Os05g0273800 – Os05g0273800 protein, Oryza sativa [Q0DJJ0]

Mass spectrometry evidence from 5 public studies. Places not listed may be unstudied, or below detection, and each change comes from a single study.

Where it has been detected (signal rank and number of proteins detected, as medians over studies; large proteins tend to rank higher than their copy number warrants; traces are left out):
  shoot (Oryza sativa with Rhizoctonia solani)  no. 1400 of 4300 (1 study)
  shoot  no. 1700 of 4300 (1 study)
  leaf  no. 2500 of 7500 (3 studies, 1800 to 2700)
  seedling  no. 2900 of 4200 (1 study)

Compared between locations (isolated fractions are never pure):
  Oryza sativa; seed vs leaf: 4.4-fold lower (n=3)